## Sus scrofa Ig-like domain-containing protein (A0A287AJS8)

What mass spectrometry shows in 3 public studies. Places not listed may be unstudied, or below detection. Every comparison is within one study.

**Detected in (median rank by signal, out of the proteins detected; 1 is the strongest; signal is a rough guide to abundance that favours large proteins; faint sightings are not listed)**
- anterior pituitary cells; no. 180 of 6400 (1 study)
- lung; no. 350 of 6100 (1 study)
- liver; no. 620 of 1900 (1 study)